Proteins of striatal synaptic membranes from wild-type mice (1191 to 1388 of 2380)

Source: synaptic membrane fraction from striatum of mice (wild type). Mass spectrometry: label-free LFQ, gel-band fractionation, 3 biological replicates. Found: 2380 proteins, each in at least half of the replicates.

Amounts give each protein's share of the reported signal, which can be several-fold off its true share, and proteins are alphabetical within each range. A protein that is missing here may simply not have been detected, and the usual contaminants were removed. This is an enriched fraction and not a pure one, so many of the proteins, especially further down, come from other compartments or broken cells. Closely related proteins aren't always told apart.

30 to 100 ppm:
Abcd3 (ATP-binding cassette sub-family D member 3): annotated in: peroxisome; Abr (Active breakpoint cluster region-related protein): annotated in: cell projection and dendritic spine; Acaa1a/Acaa1b (3-ketoacyl-CoA thiolase A, peroxisomal): annotated in: peroxisome; Acadl (Long-chain specific acyl-CoA dehydrogenase, mitochondrial): annotated in: mitochondrion; Acox1 (Peroxisomal acyl-coenzyme A oxidase 1): annotated in: peroxisome; Actr3b (Actin-related protein 3B): annotated in: cytoplasm and cytoskeleton; Adck1 (AarF domain-containing protein kinase 1): annotated in: mitochondrion; Adcyap1r1 (Pituitary adenylate cyclase-activating polypeptide type I receptor): annotated in: cell membrane; Adgrb1 (Adhesion G protein-coupled receptor B1): annotated in: cell membrane and cell projection; Aifm3 (Apoptosis-inducing factor 3): annotated in: mitochondrion; Aldh6a1 (Methylmalonate-semialdehyde/malonate-semialdehyde dehydrogenase [acylating], mitochondrial): annotated in: mitochondrion; Aldh7a1 (Alpha-aminoadipic semialdehyde dehydrogenase): annotated in: cytoplasm and cytosol; Ank1 (Ankyrin-1): annotated in: cytoplasm and cytoskeleton; Apmap (Adipocyte plasma membrane-associated protein): annotated in: membrane; Bri3bp (BRI3-binding protein): annotated in: mitochondrion.
C1qc (Complement C1q subcomponent subunit C): annotated in: secreted and cell surface; Cab39 (Calcium-binding protein 39): annotated in: cytoplasm; Cacna1b (Voltage-dependent N-type calcium channel subunit alpha-1B): annotated in: membrane; Calb2 (Calretinin): annotated in: synapse and cell projection; Capn2 (Calpain-2 catalytic subunit): annotated in: cytoplasm and cell membrane; Cdh11 (Cadherin-11): annotated in: cell membrane; Clpb (Mitochondrial disaggregase): annotated in: mitochondrion; Cops4 (COP9 signalosome complex subunit 4): annotated in: cytoplasm and nucleus; Cops8 (COP9 signalosome complex subunit 8): annotated in: cytoplasm and nucleus; Dcakd (Dephospho-CoA kinase domain-containing protein); Dnaja1 (DnaJ homolog subfamily A member 1): annotated in: membrane and cytoplasm; Eci1 (Enoyl-CoA delta isomerase 1, mitochondrial): annotated in: mitochondrion; Eef1g (Elongation factor 1-gamma); Endod1 (Endonuclease domain-containing 1 protein): annotated in: secreted; Ephb3 (Ephrin type-B receptor 3): annotated in: cell membrane and cell projection.
Erg28 (Ergosterol biosynthetic protein 28 homolog): annotated in: endoplasmic reticulum; Ethe1 (Persulfide dioxygenase ETHE1, mitochondrial): annotated in: cytoplasm and nucleus; Faf2 (FAS-associated factor 2): annotated in: cytoplasm and lipid droplet; Fbxo41 (F-box only protein 41); Gabrb3 (Gamma-aminobutyric acid receptor subunit beta-3): annotated in: postsynaptic cell membrane and cell membrane; Gdpd1 (Lysophospholipase D GDPD1): annotated in: cytoplasm and membrane; Ggt7 (Glutathione hydrolase 7): annotated in: membrane; Gltp (Glycolipid transfer protein): annotated in: cytoplasm; Gprin3 (G protein-regulated inducer of neurite outgrowth 3); Gps1 (COP9 signalosome complex subunit 1): annotated in: cytoplasm and nucleus; Grik2 (Glutamate receptor ionotropic, kainate 2): annotated in: cell membrane and postsynaptic cell membrane; Grm7 (Metabotropic glutamate receptor 7): annotated in: cell membrane; Gsto1 (Glutathione S-transferase omega-1): annotated in: cytoplasm and cytosol; Hebp1 (Heme-binding protein 1): annotated in: cytoplasm; Homer2 (Homer protein homolog 2): annotated in: cytoplasm and cell membrane.
Hsd17b12 (Very-long-chain 3-oxoacyl-CoA reductase): annotated in: endoplasmic reticulum; Hycc2 (Hyccin 2): annotated in: cytoplasm and cytosol; Hyou1 (Hypoxia up-regulated protein 1): annotated in: endoplasmic reticulum; Il1rapl1 (Interleukin-1 receptor accessory protein-like 1): annotated in: cell membrane and cytoplasm; Kcna2 (Potassium voltage-gated channel subfamily A member 2): annotated in: cell membrane and membrane; Kiaa0513 (Uncharacterized protein KIAA0513); Klc2 (Kinesin light chain 2): annotated in: cytoplasm and cytoskeleton; Letmd1 (LETM1 domain-containing protein 1): annotated in: mitochondrion and nucleus; Lrp1 (Prolow-density lipoprotein receptor-related protein 1): annotated in: cell membrane and membrane; Lta4h (Leukotriene A-4 hydrolase): annotated in: cytoplasm; Lypla1 (Acyl-protein thioesterase 1): annotated in: cytoplasm and cell membrane; Madd (MAP kinase-activating death domain protein): annotated in: cell membrane and cytoplasm; Mapk3 (Mitogen-activated protein kinase 3): annotated in: cytoplasm and nucleus; Mapre1 (Microtubule-associated protein RP/EB family member 1): annotated in: cytoplasm and cytoskeleton; Me1 (NADP-dependent malic enzyme): annotated in: cytoplasm.
Micu3 (Calcium uptake protein 3, mitochondrial): annotated in: mitochondrion; Mob4 (MOB-like protein phocein): annotated in: cytoplasm and perinuclear region; Myo6 (Unconventional myosin-VI): annotated in: Golgi and nucleus; Nars1 (Asparagine--tRNA ligase, cytoplasmic): annotated in: cytoplasm; Neo1 (Neogenin): annotated in: cell membrane; Nsfl1c (NSFL1 cofactor p47): annotated in: nucleus and Golgi; Pakap (PALM2-AKAP2 fusion protein): annotated in: apical cell membrane; Pdcd6 (Programmed cell death protein 6): annotated in: endoplasmic reticulum and cytoplasmic vesicle; Pgrmc2 (Membrane-associated progesterone receptor component 2): annotated in: membrane and nucleus; Picalm (Phosphatidylinositol-binding clathrin assembly protein): annotated in: cell membrane and membrane; Pitpnc1 (Cytoplasmic phosphatidylinositol transfer protein 1): annotated in: cytoplasm and nucleus; Plec (Plectin): annotated in: cytoplasm and cytoskeleton; Ppfia2 (Liprin-alpha-2): annotated in: cytoplasm and cell surface; Ppp1cc (Serine/threonine-protein phosphatase PP1-gamma catalytic subunit): annotated in: cytoplasm and nucleus; Ppp2r5e (Serine/threonine-protein phosphatase 2A 56 kDa regulatory subunit epsilon isoform): annotated in: cytoplasm.
Ppp5c (Serine/threonine-protein phosphatase 5): annotated in: nucleus and cytoplasm; Psmd2 (26S proteasome non-ATPase regulatory subunit 2); Ptpmt1 (Phosphatidylglycerophosphatase and protein-tyrosine phosphatase 1): annotated in: mitochondrion; Rdx (Radixin): annotated in: cell membrane and cytoplasm; Rgs7bp (Regulator of G-protein signaling 7-binding protein): annotated in: nucleus and cytoplasm; Robo2 (Roundabout homolog 2): annotated in: membrane; Rpl13a (Large ribosomal subunit protein uL13): annotated in: cytoplasm; Rpl23a (Large ribosomal subunit protein uL23): annotated in: cytoplasm and nucleus; Rpl5 (Large ribosomal subunit protein uL18): annotated in: cytoplasm and nucleus; Rpl6 (Large ribosomal subunit protein eL6): annotated in: cytoplasm and cytosol; Rpl8 (Large ribosomal subunit protein uL2): annotated in: cytoplasm; Rpn2 (Dolichyl-diphosphooligosaccharide--protein glycosyltransferase subunit 2): annotated in: endoplasmic reticulum; Rps3a (Small ribosomal subunit protein eS1): annotated in: cytoplasm and nucleus; Rps4x (Small ribosomal subunit protein eS4): annotated in: cytoplasm and nucleus; S1pr1 (Sphingosine 1-phosphate receptor 1): annotated in: cell membrane and endosome.
Sars1 (Serine--tRNA ligase, cytoplasmic): annotated in: cytoplasm and nucleus; Scn3a (Sodium channel protein type 3 subunit alpha): annotated in: cell membrane and basal cell membrane; Sdr39u1 (Epimerase family protein SDR39U1); Sec61a1 (Protein transport protein Sec61 subunit alpha isoform 1): annotated in: endoplasmic reticulum; Slc2a1 (Solute carrier family 2, facilitated glucose transporter member 1): annotated in: cell membrane and photoreceptor inner segment; Slc39a12 (Zinc transporter ZIP12): annotated in: membrane; Slc4a3 (Anion exchange protein 3): annotated in: cell membrane; Slc9a1 (Sodium/hydrogen exchanger 1): annotated in: cell membrane and basolateral cell membrane; Snap23 (Synaptosomal-associated protein 23): annotated in: cell membrane and synapse; Snx2 (Sorting nexin-2): annotated in: early endosome membrane and cell projection; Sorcs2 (VPS10 domain-containing receptor SorCS2): annotated in: cell membrane and cell projection; Stmn3 (Stathmin-3): annotated in: Golgi and cell projection; Syn3 (Synapsin-3): annotated in: cytoplasmic vesicle and secretory vesicle; Tdrkh (Tudor and KH domain-containing protein): annotated in: cytoplasm and mitochondrion; Tecr (Very-long-chain enoyl-CoA reductase): annotated in: endoplasmic reticulum.
Tfrc (Transferrin receptor protein 1): annotated in: cell membrane and melanosome; Tjp1 (Tight junction protein 1): annotated in: cell membrane and cell junction; Tmod2 (Tropomodulin-2): annotated in: cytoplasm and cytoskeleton; Tmx2 (Thioredoxin-related transmembrane protein 2): annotated in: endoplasmic reticulum and mitochondrion; Tnr (Tenascin-R): annotated in: secreted and extracellular space; Ttc19 (Tetratricopeptide repeat protein 19, mitochondrial): annotated in: mitochondrion; Twf1 (Twinfilin-1): annotated in: cytoplasm and cytoskeleton; Uchl3/Uchl4 (Ubiquitin carboxyl-terminal hydrolase isozyme L3): annotated in: cytoplasm; Ugp2 (UTP--glucose-1-phosphate uridylyltransferase): annotated in: cytoplasm; Vcam1 (Vascular cell adhesion protein 1): annotated in: cell membrane and secreted; Xkr4 (XK-related protein 4): annotated in: cell membrane.

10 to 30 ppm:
Ablim1 (Actin-binding LIM protein 1): annotated in: cytoplasm and cytoskeleton; Acadvl (Very long-chain specific acyl-CoA dehydrogenase, mitochondrial): annotated in: mitochondrion; Actn2 (Alpha-actinin-2): annotated in: cytoplasm and myofibril; Adcy1 (Adenylate cyclase type 1): annotated in: membrane and cell membrane; Add2 (Beta-adducin): annotated in: cytoplasm and cytoskeleton; Adgrb2 (Adhesion G protein-coupled receptor B2): annotated in: cell membrane and secreted; Aldh9a1 (4-trimethylaminobutyraldehyde dehydrogenase): annotated in: cytoplasm and cytosol; Ap1m1 (AP-1 complex subunit mu-1): annotated in: Golgi and cytoplasmic vesicle; Ap3m2 (AP-3 complex subunit mu-2): annotated in: Golgi and cytoplasmic vesicle membrane; Bcan (Brevican core protein): annotated in: secreted and extracellular space; Bcat1 (Branched-chain-amino-acid aminotransferase, cytosolic): annotated in: cytoplasm; Blvrb (Flavin reductase (NADPH)): annotated in: cytoplasm; Brinp1 (BMP/retinoic acid-inducible neural-specific protein 1): annotated in: cytoplasm.
Cacng3 (Voltage-dependent calcium channel gamma-3 subunit): annotated in: membrane; Camk1d (Calcium/calmodulin-dependent protein kinase type 1D): annotated in: cytoplasm and nucleus; Capn5 (Calpain-5); Cbr4 (3-oxoacyl-[acyl-carrier-protein] reductase): annotated in: mitochondrion; Ccdc136 (Coiled-coil domain-containing protein 136): annotated in: cytoplasmic vesicle and secretory vesicle; Cd38 (ADP-ribosyl cyclase/cyclic ADP-ribose hydrolase 1): annotated in: membrane; Chmp6 (Charged multivesicular body protein 6): annotated in: endomembrane system and endosome membrane; Chp1 (Calcineurin B homologous protein 1): annotated in: nucleus and cytoplasm; Cntnap4 (Contactin-associated protein-like 4): annotated in: presynaptic cell membrane; Cpne4 (Copine-4); Csnk2a2 (Casein kinase II subunit alpha'): annotated in: nucleus and cytoplasm; Dagla (Diacylglycerol lipase-alpha): annotated in: cell membrane and cell projection; Decr1 (2,4-dienoyl-CoA reductase [(3E)-enoyl-CoA-producing], mitochondrial): annotated in: mitochondrion.
Eif4h (Eukaryotic translation initiation factor 4H): annotated in: cytoplasm and perinuclear region; Fhl1 (Four and a half LIM domains protein 1): annotated in: cytoplasm and nucleus; Fkbp8 (Peptidyl-prolyl cis-trans isomerase FKBP8): annotated in: mitochondrion; Folh1 (Glutamate carboxypeptidase 2): annotated in: cell membrane; Gabra2 (Gamma-aminobutyric acid receptor subunit alpha-2): annotated in: postsynaptic cell membrane and cell membrane; Gabra4 (Gamma-aminobutyric acid receptor subunit alpha-4): annotated in: cell membrane and postsynaptic cell membrane; Glg1 (Golgi apparatus protein 1): annotated in: cell membrane and Golgi; Glo1 (Lactoylglutathione lyase); Gpx1 (Glutathione peroxidase 1): annotated in: cytoplasm and mitochondrion; Grid2 (Glutamate receptor ionotropic, delta-2): annotated in: postsynaptic cell membrane; Hapln1 (Hyaluronan and proteoglycan link protein 1): annotated in: secreted and extracellular space; Hpcal1 (Hippocalcin-like protein 1): annotated in: membrane; Lrrc4b (Leucine-rich repeat-containing protein 4B): annotated in: membrane and presynaptic cell membrane.
Lrrtm4 (Leucine-rich repeat transmembrane neuronal protein 4): annotated in: cell membrane and postsynaptic cell membrane; Mccc2 (Methylcrotonoyl-CoA carboxylase beta chain, mitochondrial): annotated in: mitochondrion; Mix23 (Protein MIX23); Nebl (LIM zinc-binding domain-containing Nebulette): annotated in: cytoplasm; Nudt2 (Bis(5'-nucleosyl)-tetraphosphatase [asymmetrical]); Pdk1 ([Pyruvate dehydrogenase (acetyl-transferring)] kinase isozyme 1, mitochondrial): annotated in: mitochondrion; Pdk3 ([Pyruvate dehydrogenase (acetyl-transferring)] kinase isozyme 3, mitochondrial): annotated in: mitochondrion; Ppp1r9b (Neurabin-2): annotated in: cytoplasm and cytoskeleton; Prmt8 (Protein arginine N-methyltransferase 8): annotated in: cell membrane; Psmc2 (26S proteasome regulatory subunit 7): annotated in: cytoplasm; Psmd3 (26S proteasome non-ATPase regulatory subunit 3); Psmd6 (26S proteasome non-ATPase regulatory subunit 6); Ptprn2 (Receptor-type tyrosine-protein phosphatase N2): annotated in: cytoplasmic vesicle and secretory vesicle membrane.
Rab2b (Ras-related protein Rab-2B): annotated in: cell membrane and endoplasmic reticulum; Rab33b (Ras-related protein Rab-33B): annotated in: Golgi and preautophagosomal structure membrane; Rpl18 (Large ribosomal subunit protein eL18): annotated in: cytoplasm and cytosol; Rpl24 (Large ribosomal subunit protein eL24): annotated in: cytoplasm; Rrbp1 (Ribosome-binding protein 1): annotated in: endoplasmic reticulum; Sco1 (Protein SCO1 homolog, mitochondrial): annotated in: mitochondrion; Sema7a (Semaphorin-7A): annotated in: cell membrane; Septin4 (Septin-4): annotated in: cytoplasm and cell projection; Serinc1 (Serine incorporator 1): annotated in: endoplasmic reticulum; Slc12a6 (Solute carrier family 12 member 6): annotated in: cell membrane and basolateral cell membrane; Slc25a42 (Mitochondrial coenzyme A transporter SLC25A42): annotated in: mitochondrion; Slc30a9 (Proton-coupled zinc antiporter SLC30A9, mitochondrial): annotated in: mitochondrion and nucleus; Slc44a1 (Choline transporter-like protein 1): annotated in: cell membrane and mitochondrion.
Ssr4 (Translocon-associated protein subunit delta): annotated in: endoplasmic reticulum; Stmn1 (Stathmin): annotated in: cytoplasm and cytoskeleton; Svop (Synaptic vesicle 2-related protein): annotated in: cytoplasmic vesicle and secretory vesicle; Synpr (Synaptoporin): annotated in: cytoplasmic vesicle and secretory vesicle; Syt3 (Synaptotagmin-3): annotated in: cell membrane and cytoplasmic vesicle; Tenm2 (Teneurin-2): annotated in: cell membrane and presynaptic cell membrane; Th (Tyrosine 3-monooxygenase): annotated in: cytoplasm and perinuclear region; Timmdc1 (Complex I assembly factor TIMMDC1, mitochondrial): annotated in: mitochondrion; Tmx3 (Protein disulfide-isomerase TMX3): annotated in: endoplasmic reticulum; Tpd52l2 (Tumor protein D54); Trappc6b (Trafficking protein particle complex subunit 6B): annotated in: Golgi and endoplasmic reticulum; Trio (Triple functional domain protein): annotated in: cytoplasm and cell projection; Tsn (Translin): annotated in: cytoplasm and nucleus.
Twf2 (Twinfilin-2): annotated in: cytoplasm and cytoskeleton; Ube2k (Ubiquitin-conjugating enzyme E2 K): annotated in: cytoplasm; Uqcc1 (Ubiquinol-cytochrome c reductase complex assembly factor 1): annotated in: mitochondrion and cytoplasmic vesicle; Yars1 (Tyrosine--tRNA ligase, cytoplasmic): annotated in: cytoplasm and nucleus.